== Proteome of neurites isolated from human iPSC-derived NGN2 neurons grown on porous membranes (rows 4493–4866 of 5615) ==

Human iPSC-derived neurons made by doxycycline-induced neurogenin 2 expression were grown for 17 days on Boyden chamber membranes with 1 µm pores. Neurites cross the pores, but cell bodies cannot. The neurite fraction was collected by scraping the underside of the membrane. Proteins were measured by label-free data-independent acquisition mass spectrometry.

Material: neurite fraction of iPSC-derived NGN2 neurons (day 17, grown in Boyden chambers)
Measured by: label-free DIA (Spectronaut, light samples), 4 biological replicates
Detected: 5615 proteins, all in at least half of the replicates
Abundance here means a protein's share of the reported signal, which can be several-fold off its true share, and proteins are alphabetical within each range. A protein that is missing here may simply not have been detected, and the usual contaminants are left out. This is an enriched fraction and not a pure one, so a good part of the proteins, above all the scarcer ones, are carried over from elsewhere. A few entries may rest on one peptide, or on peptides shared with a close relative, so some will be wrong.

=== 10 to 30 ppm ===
ACTL6A, Actin-like protein 6A [annotated in: nucleus]
ACTMAP, Actin maturation protease [annotated in: cytoplasm]
ACVR2B, Activin receptor type-2B [annotated in: cell membrane]
ADCY1, Adenylate cyclase type 1 [annotated in: membrane and cell membrane]
AIMP1, Aminoacyl tRNA synthase complex-interacting multifunctional protein 1 [annotated in: nucleus and cytoplasm]
AKAP9, A-kinase anchor protein 9 [annotated in: Golgi and cytoplasm]
API5, Apoptosis inhibitor 5 [annotated in: nucleus and cytoplasm]
ATAD3B, ATPase family AAA domain-containing protein 3B [annotated in: mitochondrion]
ATOX1, Copper transport protein ATOX1
BAG2, BAG family molecular chaperone regulator 2
BIRC2, Baculoviral IAP repeat-containing protein 2 [annotated in: cytoplasm and nucleus]
BRK1, Protein BRICK1 [annotated in: cytoplasm and cytoskeleton]
BTN2A1, Butyrophilin subfamily 2 member A1 [annotated in: membrane]
CALD1, Caldesmon [annotated in: cytoplasm and cytoskeleton]
CDH12, Cadherin-12 [annotated in: cell membrane]
CDK18, Cyclin-dependent kinase 18
CHD4, Chromodomain-helicase-DNA-binding protein 4 [annotated in: nucleus and cytoplasm]
CLCN7, H(+)/Cl(-) exchange transporter 7 [annotated in: lysosome]
CNN2, Calponin-2
COA1, Cytochrome c oxidase assembly factor 1 homolog [annotated in: mitochondrion]
COG2, Conserved oligomeric Golgi complex subunit 2 [annotated in: Golgi]
COG4, Conserved oligomeric Golgi complex subunit 4 [annotated in: cytoplasm and cytosol]
CZIB, CXXC motif containing zinc binding protein
DOC2B, Double C2-like domain-containing protein beta [annotated in: cytoplasm and cytoplasmic granule]
DTNB, Dystrobrevin beta [annotated in: cytoplasm and postsynaptic density]
EIF3M, Eukaryotic translation initiation factor 3 subunit M [annotated in: cytoplasm]
ENPP1, Ectonucleotide pyrophosphatase/phosphodiesterase family member 1 [annotated in: cell membrane and basolateral cell membrane]
ERCC4, DNA repair endonuclease XPF [annotated in: nucleus and chromosome]
GAB1, GRB2-associated-binding protein 1
GABRB3, Gamma-aminobutyric acid receptor subunit beta-3 [annotated in: postsynaptic cell membrane and cell membrane]
GDF15, Growth/differentiation factor 15 [annotated in: secreted]
GOLPH3, Golgi phosphoprotein 3 [annotated in: Golgi and mitochondrion]
GPAT4, Glycerol-3-phosphate acyltransferase 4 [annotated in: endoplasmic reticulum]
GTF3C1, General transcription factor 3C polypeptide 1 [annotated in: nucleus]
HELLS, Lymphoid-specific helicase [annotated in: nucleus]
HGSNAT, Heparan-alpha-glucosaminide N-acetyltransferase [annotated in: lysosome]
HMGCLL1, 3-hydroxy-3-methylglutaryl-CoA lyase, cytoplasmic [annotated in: cytoplasm and cytosol]
IQGAP2, Ras GTPase-activating-like protein IQGAP2
KAT7, Histone acetyltransferase KAT7 [annotated in: nucleus and chromosome]
KCNIP1, A-type potassium channel modulatory protein KCNIP1 [annotated in: cell membrane and cytoplasm]
KDM1A, Lysine-specific histone demethylase 1A [annotated in: nucleus and chromosome]
KIF1C, Kinesin-like protein KIF1C [annotated in: cytoplasm and cytoskeleton]
KSR2, Kinase suppressor of Ras 2 [annotated in: cytoplasm and membrane]
LGALSL, Galectin-related protein
LIN28B, Protein lin-28 homolog B [annotated in: nucleus and nucleolus]
MAEA, E3 ubiquitin-protein transferase MAEA [annotated in: cytoplasm and nucleus]
MAP3K4, Mitogen-activated protein kinase kinase kinase 4 [annotated in: cytoplasm and perinuclear region]
MAPK14, Mitogen-activated protein kinase 14 [annotated in: cytoplasm and nucleus]
MAPK8IP2, C-Jun-amino-terminal kinase-interacting protein 2 [annotated in: cytoplasm]
MCC, Colorectal mutant cancer protein [annotated in: cell membrane and cell projection]
MIB1, E3 ubiquitin-protein ligase MIB1 [annotated in: cytoplasm and cytoskeleton]
MLST8, Target of rapamycin complex subunit LST8 [annotated in: lysosome and cytoplasm]
MPPED2, Metallophosphoesterase MPPED2
MRPS10, Small ribosomal subunit protein uS10m [annotated in: mitochondrion]
NAA10, N-alpha-acetyltransferase 10 [annotated in: cytoplasm and nucleus]
NAPRT, Nicotinate phosphoribosyltransferase [annotated in: cytoplasm and cytosol]
NDUFA3, NADH dehydrogenase [ubiquinone] 1 alpha subcomplex subunit 3 [annotated in: mitochondrion]
NDUFV3, NADH dehydrogenase [ubiquinone] flavoprotein 3, mitochondrial [annotated in: mitochondrion]
NME2P1, Putative nucleoside diphosphate kinase
NME6, Nucleoside diphosphate kinase 6
NTRK3, NT-3 growth factor receptor [annotated in: membrane]
OLFM2, Noelin-2 [annotated in: secreted and synapse]
PCDH11X, Protocadherin-11 X-linked [annotated in: cell membrane]
PDZD4, PDZ domain-containing protein 4 [annotated in: cytoplasm and cell cortex]
PHF3, PHD finger protein 3
PIGO, GPI ethanolamine phosphate transferase 3, catalytic subunit [annotated in: endoplasmic reticulum]
PIK3C2A, Phosphatidylinositol 4-phosphate 3-kinase C2 domain-containing subunit alpha [annotated in: cell membrane and cytoplasmic vesicle]
PLCH2, 1-phosphatidylinositol 4,5-bisphosphate phosphodiesterase eta-2 [annotated in: cytoplasm and cell membrane]
POLG2, DNA polymerase subunit gamma-2 [annotated in: mitochondrion]
POLR2A, DNA-directed RNA polymerase II subunit RPB1 [annotated in: nucleus and cytoplasm]
PPFIBP1, Liprin-beta-1 [annotated in: cytoplasm and cell cortex]
RBCK1, RanBP-type and C3HC4-type zinc finger-containing protein 1
REEP3, Receptor expression-enhancing protein 3 [annotated in: endoplasmic reticulum]
RHOB, Rho-related GTP-binding protein RhoB [annotated in: late endosome membrane and cell membrane]
RNF34, E3 ubiquitin-protein ligase RNF34 [annotated in: cell membrane and endomembrane system]
RNF41, E3 ubiquitin-protein ligase NRDP1
RPF2, Ribosome production factor 2 homolog [annotated in: nucleus and nucleolus]
RPL15, Large ribosomal subunit protein eL15 [annotated in: cytoplasm]
RPUSD3, Mitochondrial mRNA pseudouridine synthase RPUSD3 [annotated in: mitochondrion]
RRM2, Ribonucleoside-diphosphate reductase subunit M2 [annotated in: cytoplasm and nucleus]
RUNDC1, RUN domain-containing protein 1
SARNP, SAP domain-containing ribonucleoprotein [annotated in: nucleus]
SCFD2, Sec1 family domain-containing protein 2
SEMA4G, Semaphorin-4G [annotated in: cell membrane]
SERPINE1, Plasminogen activator inhibitor 1 [annotated in: secreted]
SETD3, Actin-histidine N-methyltransferase [annotated in: cytoplasm and nucleus]
SHMT1, Serine hydroxymethyltransferase, cytosolic [annotated in: cytoplasm]
SIAE, Sialate O-acetylesterase [annotated in: lysosome and cytoplasm]
SLC35F1, Solute carrier family 35 member F1 [annotated in: cytoplasmic vesicle and secretory vesicle]
SNU13, NHP2-like protein 1 [annotated in: nucleus and nucleolus]
SPTLC2, Serine palmitoyltransferase 2 [annotated in: endoplasmic reticulum]
SRPK1, SRSF protein kinase 1 [annotated in: cytoplasm and nucleus]
STAU1, Double-stranded RNA-binding protein Staufen homolog 1 [annotated in: cytoplasm and rough endoplasmic reticulum]
TARBP2, RISC-loading complex subunit TARBP2 [annotated in: cytoplasm and perinuclear region]
THSD7B, Thrombospondin type-1 domain-containing protein 7B [annotated in: membrane]
TLE1, Transducin-like enhancer protein 1 [annotated in: nucleus]
TMED1, Transmembrane emp24 domain-containing protein 1 [annotated in: cell membrane and endoplasmic reticulum]
TMEM198, Transmembrane protein 198 [annotated in: membrane and cell membrane]
TRIM27, Zinc finger protein RFP [annotated in: nucleus and cytoplasm]
TRIM67, Tripartite motif-containing protein 67 [annotated in: cytoplasm and cytoskeleton]
TRUB1, Pseudouridylate synthase TRUB1 [annotated in: nucleus and cytoplasm]
UBAC1, Ubiquitin-associated domain-containing protein 1 [annotated in: cytoplasm]
UBXN2B, UBX domain-containing protein 2B [annotated in: nucleus and cytoplasm]
UNG, Uracil-DNA glycosylase [annotated in: mitochondrion and nucleus]
WDR6, tRNA (34-2'-O)-methyltransferase regulator WDR6 [annotated in: cytoplasm]
YIPF5, Protein YIPF5 [annotated in: endoplasmic reticulum and Golgi]

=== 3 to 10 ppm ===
ACAD10, Acyl-CoA dehydrogenase family member 10
ACAP2, Arf-GAP with coiled-coil, ANK repeat and PH domain-containing protein 2 [annotated in: cell membrane and endosome membrane]
ACOX1, Peroxisomal acyl-coenzyme A oxidase 1 [annotated in: peroxisome]
ADCK5, Uncharacterized aarF domain-containing protein kinase 5 [annotated in: membrane]
ADCY5, Adenylate cyclase type 5 [annotated in: cell membrane and cell projection]
ADSS1, Adenylosuccinate synthetase isozyme 1 [annotated in: cytoplasm]
AKT3, RAC-gamma serine/threonine-protein kinase [annotated in: nucleus and cytoplasm]
ALPL, Alkaline phosphatase, tissue-nonspecific isozyme [annotated in: cell membrane and extracellular vesicle membrane]
ANKRD44, Serine/threonine-protein phosphatase 6 regulatory ankyrin repeat subunit B
ANXA4, Annexin A4 [annotated in: zymogen granule membrane]
AP1G2, AP-1 complex subunit gamma-like 2 [annotated in: Golgi and cytoplasmic vesicle membrane]
AP4M1, AP-4 complex subunit mu-1 [annotated in: Golgi and early endosome]
ARAP1, Arf-GAP with Rho-GAP domain, ANK repeat and PH domain-containing protein 1 [annotated in: cytoplasm and Golgi]
ARHGAP44, Rho GTPase-activating protein 44 [annotated in: cell projection and dendritic spine]
ATG4C, Cysteine protease ATG4C [annotated in: cytoplasm]
ATP13A2, Polyamine-transporting ATPase 13A2 [annotated in: lysosome and late endosome membrane]
AVEN, Cell death regulator Aven [annotated in: endomembrane system]
BCKDHB, 2-oxoisovalerate dehydrogenase subunit beta, mitochondrial [annotated in: mitochondrion]
BRD3, Bromodomain-containing protein 3 [annotated in: nucleus and chromosome]
BRINP3, BMP/retinoic acid-inducible neural-specific protein 3 [annotated in: secreted and mitochondrion]
CAND2, Cullin-associated NEDD8-dissociated protein 2 [annotated in: nucleus]
CBX2, Chromobox protein homolog 2 [annotated in: nucleus and chromosome]
CCDC90B, Coiled-coil domain-containing protein 90B, mitochondrial [annotated in: mitochondrion]
CCP110, Centriolar coiled-coil protein of 110 kDa [annotated in: cytoplasm and cytoskeleton]
CD9, CD9 antigen [annotated in: cell membrane and membrane]
CDKAL1, Threonylcarbamoyladenosine tRNA methylthiotransferase [annotated in: endoplasmic reticulum]
CEP131, Centrosomal protein of 131 kDa [annotated in: cytoplasm and cytoskeleton]
CERS1, Ceramide synthase 1 [annotated in: endoplasmic reticulum]
CETN2, Centrin-2 [annotated in: cytoplasm and cytoskeleton]
CGN, Cingulin [annotated in: cell junction and tight junction]
CHD8, Chromodomain-helicase-DNA-binding protein 8 [annotated in: nucleus]
CHML, Rab proteins geranylgeranyltransferase component A 2 [annotated in: cytoplasm and cytosol]
CHRM2, Muscarinic acetylcholine receptor M2 [annotated in: cell membrane and postsynaptic cell membrane]
CLN3, Battenin [annotated in: lysosome and late endosome]
CLVS2, Clavesin-2 [annotated in: Golgi and cytoplasmic vesicle]
CMBL, Carboxymethylenebutenolidase homolog [annotated in: cytoplasm and cytosol]
CNNM3, Metal transporter CNNM3 [annotated in: cell membrane]
CNOT6, CCR4-NOT transcription complex subunit 6 [annotated in: cytoplasm and nucleus]
COA6, Cytochrome c oxidase assembly factor 6 homolog [annotated in: mitochondrion]
COG8, Conserved oligomeric Golgi complex subunit 8 [annotated in: Golgi]
CPEB3, Cytoplasmic polyadenylation element-binding protein 3 [annotated in: cytoplasm and nucleus]
CRELD1, Protein disulfide isomerase CRELD1 [annotated in: membrane]
CTSA, Lysosomal protective protein [annotated in: lysosome]
CTU1, Cytoplasmic tRNA 2-thiolation protein 1 [annotated in: cytoplasm]
CUEDC2, CUE domain-containing protein 2 [annotated in: cytoplasm and nucleus]
CWF19L1, CWF19-like protein 1
DCPS, m7GpppX diphosphatase [annotated in: cytoplasm and nucleus]
DEGS1, Sphingolipid delta(4)-desaturase DES1 [annotated in: mitochondrion and endoplasmic reticulum]
DLG2, Disks large homolog 2 [annotated in: cell membrane and postsynaptic density]
DLG5, Disks large homolog 5 [annotated in: cell junction and cell membrane]
DOP1A, Protein DOP1A [annotated in: Golgi]
DPY19L3, Protein C-mannosyl-transferase DPY19L3 [annotated in: endoplasmic reticulum]
DSG2, Desmoglein-2 [annotated in: cell membrane and cell junction]
DVL3, Segment polarity protein dishevelled homolog DVL-3 [annotated in: cytoplasm]
EIF4E2, Eukaryotic translation initiation factor 4E type 2 [annotated in: cytoplasm and p-body]
EPB41L4A, Band 4.1-like protein 4A [annotated in: cytoplasm and cytoskeleton]
ERAL1, GTPase Era, mitochondrial [annotated in: mitochondrion]
FAIM, Fas apoptotic inhibitory molecule 1 [annotated in: cytoplasm]
FBL, rRNA 2'-O-methyltransferase fibrillarin [annotated in: nucleus and nucleolus]
FBXO3, F-box only protein 3 [annotated in: nucleus]
FERMT1, Fermitin family homolog 1 [annotated in: cytoplasm and cytoskeleton]
FHIP2A, FHF complex subunit HOOK interacting protein 2A
FIGNL1, Fidgetin-like protein 1 [annotated in: nucleus and cytoplasm]
FKBP5, Peptidyl-prolyl cis-trans isomerase FKBP5 [annotated in: cytoplasm and nucleus]
FKBP9, Peptidyl-prolyl cis-trans isomerase FKBP9 [annotated in: endoplasmic reticulum]
FTSJ1, tRNA (cytidine(32)/guanosine(34)-2'-O)-methyltransferase [annotated in: cytoplasm and nucleus]
FUBP3, Far upstream element-binding protein 3 [annotated in: nucleus]
FUT11, GDP-fucose protein O-fucosyltransferase 4 [annotated in: endoplasmic reticulum]
GALNT1, Polypeptide N-acetylgalactosaminyltransferase 1 [annotated in: Golgi and secreted]
GCC2, GRIP and coiled-coil domain-containing protein 2 [annotated in: cytoplasm and Golgi]
GCLM, Glutamate--cysteine ligase regulatory subunit
GEMIN4, Gem-associated protein 4 [annotated in: cytoplasm and nucleus]
GFRA1, GDNF family receptor alpha-1 [annotated in: cell membrane and Golgi]
GINS4, DNA replication complex GINS protein SLD5 [annotated in: nucleus and chromosome]
GOSR1, Golgi SNAP receptor complex member 1 [annotated in: Golgi]
GPKOW, G-patch domain and KOW motifs-containing protein [annotated in: nucleus]
GPR89A/GPR89B, Golgi pH regulator A [annotated in: Golgi]
GRB10, Growth factor receptor-bound protein 10 [annotated in: cytoplasm]
GRIA2, Glutamate receptor 2 [annotated in: cell membrane and postsynaptic cell membrane]
GRWD1, Glutamate-rich WD repeat-containing protein 1 [annotated in: nucleus and nucleolus]
GSTCD, Glutathione S-transferase C-terminal domain-containing protein [annotated in: cytoplasm]
GULP1, PTB domain-containing engulfment adapter protein 1 [annotated in: cytoplasm]
H1-2, Histone H1.2 [annotated in: nucleus and chromosome]
HABP4, Intracellular hyaluronan-binding protein 4 [annotated in: nucleus and cytoplasm]
HECA, Headcase protein homolog
HNRNPAB, Heterogeneous nuclear ribonucleoprotein A/B [annotated in: nucleus and cytoplasm]
HYCC1, Hyccin [annotated in: cytoplasm and cytosol]
IFT122, Intraflagellar transport protein 122 homolog [annotated in: cell projection and cilium]
IFT172, Intraflagellar transport protein 172 homolog [annotated in: cell projection and cilium]
IFT74, Intraflagellar transport protein 74 homolog [annotated in: cell projection and cilium]
IGSF9B, Protein turtle homolog B [annotated in: postsynaptic cell membrane and postsynaptic density]
IL1RAP, Interleukin-1 receptor accessory protein [annotated in: cell membrane and secreted]
INSR, Insulin receptor [annotated in: cell membrane and late endosome]
IQGAP3, Ras GTPase-activating-like protein IQGAP3
IRF3, Interferon regulatory factor 3 [annotated in: cytoplasm and nucleus]
IRS1, Insulin receptor substrate 1 [annotated in: cytoplasm and nucleus]
KANK2, KN motif and ankyrin repeat domain-containing protein 2 [annotated in: cytoplasm and mitochondrion]
KCTD16, BTB/POZ domain-containing protein KCTD16 [annotated in: presynaptic cell membrane and postsynaptic cell membrane]
KIAA1217, Sickle tail protein homolog [annotated in: cytoplasm and cytoskeleton]
KIF7, Kinesin-like protein KIF7 [annotated in: cell projection and cilium]
KLHL3, Kelch-like protein 3 [annotated in: cytoplasm and cytosol]
KPNA5, Importin subunit alpha-6 [annotated in: cytoplasm]
KTI12, Protein KTI12 homolog
L1RE1, LINE-1 retrotransposable element ORF1 protein [annotated in: nucleus and nucleolus]
L1TD1, LINE-1 type transposase domain-containing protein 1
LMAN2L, VIP36-like protein [annotated in: endoplasmic reticulum and Golgi]
LMBRD1, Lysosomal cobalamin transport escort protein LMBD1 [annotated in: endoplasmic reticulum and lysosome]
LMTK2, Serine/threonine-protein kinase LMTK2 [annotated in: membrane]
LONP2, Lon protease homolog 2, peroxisomal [annotated in: peroxisome]
LRP11, Low-density lipoprotein receptor-related protein 11 [annotated in: membrane]
LSM14A, Protein LSM14 homolog A [annotated in: cytoplasm and p-body]
MAP7, Ensconsin [annotated in: cytoplasm and perinuclear region]
MCRS1, Microspherule protein 1 [annotated in: nucleus and nucleolus]
MDGA2, MAM domain-containing glycosylphosphatidylinositol anchor protein 2 [annotated in: cell membrane]
MED24, Mediator of RNA polymerase II transcription subunit 24 [annotated in: nucleus]
MELTF, Melanotransferrin [annotated in: cell membrane]
MRPS30, Large ribosomal subunit protein mL65 [annotated in: mitochondrion]
MTFMT, Methionyl-tRNA formyltransferase, mitochondrial [annotated in: mitochondrion]
MTMR3, Phosphatidylinositol-3,5-bisphosphate 3-phosphatase MTMR3 [annotated in: cytoplasm and cytosol]
MTUS2, Microtubule-associated tumor suppressor candidate 2 [annotated in: cytoplasm and cytoskeleton]
NAB2, NGFI-A-binding protein 2 [annotated in: nucleus]
NAP1L5, Nucleosome assembly protein 1-like 5 [annotated in: nucleus]
NCOA2, Nuclear receptor coactivator 2 [annotated in: nucleus]
NDRG2, Protein NDRG2 [annotated in: cytoplasm and perinuclear region]
NEU1, Sialidase-1 [annotated in: lysosome and cell membrane]
NFKB1, Nuclear factor NF-kappa-B p105 subunit [annotated in: cytoplasm and nucleus]
NLRX1, NLR family member X1 [annotated in: mitochondrion]
NOC4L, Nucleolar complex protein 4 homolog [annotated in: nucleus and nucleolus]
NOPCHAP1, NOP protein chaperone 1 [annotated in: nucleus]
NPRL3, GATOR1 complex protein NPRL3 [annotated in: lysosome]
NTF3, Neurotrophin-3 [annotated in: secreted]
NUBPL, Iron-sulfur cluster transfer protein NUBPL [annotated in: mitochondrion]
NUP214, Nuclear pore complex protein Nup214 [annotated in: nucleus and nuclear pore complex]
OR1L6, Olfactory receptor 1L6 [annotated in: cell membrane]
P3H1, Prolyl 3-hydroxylase 1 [annotated in: endoplasmic reticulum and secreted]
PAF1, RNA polymerase II-associated factor 1 homolog [annotated in: nucleus]
PALLD, Palladin [annotated in: cytoplasm and cytoskeleton]
PANK1, Pantothenate kinase 1 [annotated in: cytoplasm and nucleus]
PARVB, Beta-parvin [annotated in: cell junction and focal adhesion]
PCM1, Pericentriolar material 1 protein [annotated in: cytoplasm and cytoskeleton]
PCMTD1, Protein-L-isoaspartate O-methyltransferase domain-containing protein 1 [annotated in: cytoplasm and membrane]
PCSK1N, ProSAAS [annotated in: secreted and Golgi]
PCYT1B, Choline-phosphate cytidylyltransferase B [annotated in: cytoplasm and endoplasmic reticulum]
PDE4B, 3',5'-cyclic-AMP phosphodiesterase 4B [annotated in: cytoplasm and cell membrane]
PDE4DIP, Myomegalin [annotated in: Golgi and cytoplasm]
PDIA5, Protein disulfide-isomerase A5 [annotated in: endoplasmic reticulum]
PEG10, Retrotransposon-derived protein PEG10 [annotated in: extracellular vesicle membrane and cytoplasm]
PFKFB2, 6-phosphofructo-2-kinase/fructose-2,6-bisphosphatase 2
PLA2G6, 85/88 kDa calcium-independent phospholipase A2 [annotated in: cytoplasm and cell membrane]
PLBD1, Phospholipase B-like 1 [annotated in: lysosome]
PLEKHH3, Pleckstrin homology domain-containing family H member 3
PLXNC1, Plexin-C1 [annotated in: membrane]
PNKP, Bifunctional polynucleotide phosphatase/kinase [annotated in: nucleus and chromosome]
POLA1, DNA polymerase alpha catalytic subunit [annotated in: nucleus and cytoplasm]
POLD1, DNA polymerase delta catalytic subunit [annotated in: nucleus]
POLR2E, DNA-directed RNA polymerases I, II, and III subunit RPABC1 [annotated in: nucleus and nucleolus]
POLR2H, DNA-directed RNA polymerases I, II, and III subunit RPABC3 [annotated in: nucleus and nucleolus]
POLR3F, DNA-directed RNA polymerase III subunit RPC6 [annotated in: nucleus]
PPP1R13B, Apoptosis-stimulating of p53 protein 1 [annotated in: cytoplasm and nucleus]
PPP1R17, Protein phosphatase 1 regulatory subunit 17
PPP4C, Serine/threonine-protein phosphatase 4 catalytic subunit [annotated in: cytoplasm and nucleus]
PRPF6, Pre-mRNA-processing factor 6 [annotated in: nucleus and nucleoplasm]
PSAP, Prosaposin [annotated in: lysosome and secreted]
PTBP2, Polypyrimidine tract-binding protein 2 [annotated in: nucleus]
PTPN13, Tyrosine-protein phosphatase non-receptor type 13 [annotated in: cytoplasm and cytoskeleton]
PTRHD1, Putative peptidyl-tRNA hydrolase PTRHD1
PUDP, Pseudouridine-5'-phosphatase
PUS7, Pseudouridylate synthase 7 homolog [annotated in: nucleus]
QRSL1, Glutamyl-tRNA(Gln) amidotransferase subunit A, mitochondrial [annotated in: mitochondrion]
QTRT2, Queuine tRNA-ribosyltransferase accessory subunit 2 [annotated in: cytoplasm and mitochondrion]
RAD21, Double-strand-break repair protein rad21 homolog [annotated in: nucleus and chromosome]
RAD51AP1, RAD51-associated protein 1 [annotated in: chromosome and nucleus]
RALGAPA2, Ral GTPase-activating protein subunit alpha-2 [annotated in: cytoplasm]
RBM6, RNA-binding protein 6 [annotated in: nucleus]
RCAN1, Calcipressin-1
RCC1L, RCC1-like G exchanging factor-like protein [annotated in: mitochondrion]
RFC4, Replication factor C subunit 4 [annotated in: nucleus]
RIC8B, Chaperone Ric-8B [annotated in: cytoplasm and cell cortex]
RIF1, Telomere-associated protein RIF1 [annotated in: nucleus and chromosome]
RIPK1, Receptor-interacting serine/threonine-protein kinase 1 [annotated in: cytoplasm and cell membrane]
RNF130, E3 ubiquitin-protein ligase RNF130 [annotated in: membrane and cytoplasm]
RPS21, Small ribosomal subunit protein eS21 [annotated in: cytoplasm and cytosol]
RPS6KA1, Ribosomal protein S6 kinase alpha-1 [annotated in: nucleus and cytoplasm]
RPS6KC1, Ribosomal protein S6 kinase delta-1 [annotated in: cytoplasm and membrane]
RRBP1, Ribosome-binding protein 1 [annotated in: endoplasmic reticulum]
RRM1, Ribonucleoside-diphosphate reductase large subunit [annotated in: cytoplasm]
RWDD1, RWD domain-containing protein 1
SAT2, Thialysine N-epsilon-acetyltransferase [annotated in: cytoplasm]
SCAMP2, Secretory carrier-associated membrane protein 2 [annotated in: Golgi and recycling endosome membrane]
SEC13, Protein SEC13 homolog [annotated in: cytoplasmic vesicle and copii-coated vesicle membrane]
SEL1L, Protein sel-1 homolog 1 [annotated in: endoplasmic reticulum]
SEMA4F, Semaphorin-4F [annotated in: cell membrane and postsynaptic density]
SF3B2, Splicing factor 3B subunit 2 [annotated in: nucleus]
SHROOM3, Protein Shroom3 [annotated in: cell junction and adherens junction]
SIN3A, Paired amphipathic helix protein Sin3a [annotated in: nucleus and nucleolus]
SIPA1L3, Signal-induced proliferation-associated 1-like protein 3 [annotated in: apical cell membrane]
SLC25A16, Solute carrier family 25 member 16 [annotated in: mitochondrion]
SLC25A40, Mitochondrial glutathione transporter SLC25A40 [annotated in: mitochondrion]
SLC35B1, Solute carrier family 35 member B1 [annotated in: endoplasmic reticulum]
SLC36A1, Proton-coupled amino acid transporter 1 [annotated in: cell membrane and apical cell membrane]
SLC4A3, Anion exchange protein 3 [annotated in: cell membrane]
SLC6A15, Sodium-dependent neutral amino acid transporter B(0)AT2 [annotated in: membrane]
SMC1A, Structural maintenance of chromosomes protein 1A [annotated in: nucleus and chromosome]
SNRPN, Small nuclear ribonucleoprotein-associated protein N [annotated in: nucleus]
SNX19, Sorting nexin-19 [annotated in: early endosome membrane and cytoplasmic vesicle membrane]
SNX29, Sorting nexin-29
SNX8, Sorting nexin-8 [annotated in: early endosome membrane]
SPTLC1, Serine palmitoyltransferase 1 [annotated in: endoplasmic reticulum]
SRSF7, Serine/arginine-rich splicing factor 7 [annotated in: nucleus and cytoplasm]
SSB, Lupus La protein [annotated in: nucleus]
SSH2, Protein phosphatase Slingshot homolog 2 [annotated in: cytoplasm and cytoskeleton]
SUGP1, SURP and G-patch domain-containing protein 1 [annotated in: nucleus]
SYAP1, Synapse-associated protein 1 [annotated in: cytoplasm and perinuclear region]
SYNGR2, Synaptogyrin-2 [annotated in: cytoplasmic vesicle membrane and cytoplasmic vesicle]
TASOR, Protein TASOR [annotated in: nucleus and chromosome]
TBC1D5, TBC1 domain family member 5 [annotated in: endosome membrane and cytoplasmic vesicle]
TCEA1, Transcription elongation factor A protein 1 [annotated in: nucleus]
TENM2, Teneurin-2 [annotated in: cell membrane and presynaptic cell membrane]
THEM6, Protein THEM6 [annotated in: secreted]
THOC5, THO complex subunit 5 [annotated in: nucleus and cytoplasm]
TIMP2, Metalloproteinase inhibitor 2 [annotated in: secreted]
TJP2, Tight junction protein 2 [annotated in: cell junction and adherens junction]
TM9SF3, Transmembrane 9 superfamily member 3 [annotated in: membrane]
TMED4, Transmembrane emp24 domain-containing protein 4 [annotated in: endoplasmic reticulum]
TMEM164, Transmembrane protein 164 [annotated in: membrane]
TMEM192, Transmembrane protein 192 [annotated in: lysosome and late endosome]
TPBG, Trophoblast glycoprotein [annotated in: cell membrane]
TRA2B, Transformer-2 protein homolog beta [annotated in: nucleus]
TRAFD1, TRAF-type zinc finger domain-containing protein 1
TRAK1, Trafficking kinesin-binding protein 1 [annotated in: cytoplasm and nucleus]
TRIM26, Tripartite motif-containing protein 26 [annotated in: cytoplasm and nucleus]
TRPT1, tRNA 2'-phosphotransferase 1
TSC22D1, TSC22 domain family protein 1 [annotated in: cytoplasm and nucleus]
TSPAN13, Tetraspanin-13 [annotated in: membrane]
TSPAN15, Tetraspanin-15 [annotated in: cell membrane and late endosome membrane]
TTC19, Tetratricopeptide repeat protein 19, mitochondrial [annotated in: mitochondrion]
TTC39C, Tetratricopeptide repeat protein 39C
TUT4, Terminal uridylyltransferase 4 [annotated in: nucleus and cytoplasm]
UAP1L1, UDP-N-acetylhexosamine pyrophosphorylase-like protein 1
UBAC2, Ubiquitin-associated domain-containing protein 2 [annotated in: endoplasmic reticulum]
UBAP2L, Ubiquitin-associated protein 2-like [annotated in: nucleus and chromosome]
UBLCP1, Ubiquitin-like domain-containing CTD phosphatase 1 [annotated in: nucleus]
UBQLN4, Ubiquilin-4 [annotated in: nucleus and cytoplasm]
UBR7, Putative E3 ubiquitin-protein ligase UBR7
UFSP2, Ufm1-specific protease 2 [annotated in: endoplasmic reticulum and cytoplasm]
URB1, Nucleolar pre-ribosomal-associated protein 1 [annotated in: nucleus and nucleolus]
USP46, Ubiquitin carboxyl-terminal hydrolase 46 [annotated in: cytoplasm]
UXT, Protein UXT [annotated in: cytoplasm and nucleus]
VAMP3, Vesicle-associated membrane protein 3 [annotated in: early endosome membrane and recycling endosome membrane]
VWA5B2, von Willebrand factor A domain-containing protein 5B2
VWA8, von Willebrand factor A domain-containing protein 8 [annotated in: mitochondrion and peroxisome]
WARS2, Tryptophan--tRNA ligase, mitochondrial [annotated in: mitochondrion]
WASHC2C, WASH complex subunit 2C [annotated in: early endosome membrane and cell membrane]
WDCP, WD repeat and coiled-coil-containing protein
WDR18, WD repeat-containing protein 18 [annotated in: nucleus and nucleolus]
WDR43, WD repeat-containing protein 43 [annotated in: nucleus and nucleolus]
XIAP, E3 ubiquitin-protein ligase XIAP [annotated in: cytoplasm and nucleus]
XPO5, Exportin-5 [annotated in: nucleus and cytoplasm]
XRN1, 5'-3' exoribonuclease 1 [annotated in: cytoplasm]
YBEY, Endoribonuclease YbeY [annotated in: nucleus]
YIPF3, Protein YIPF3 [annotated in: cell membrane and cytoplasm]
YLPM1, YLP motif-containing protein 1 [annotated in: nucleus]
YRDC, Threonylcarbamoyl-AMP synthase [annotated in: cytoplasm and mitochondrion]
ZC3H7A, Zinc finger CCCH domain-containing protein 7A [annotated in: nucleus]
ZNF462, Zinc finger protein 462 [annotated in: nucleus]
ZNF512, Zinc finger protein 512 [annotated in: nucleus]
ZNF618, Zinc finger protein 618 [annotated in: nucleus and chromosome]
ZNF638, Zinc finger protein 638 [annotated in: nucleus]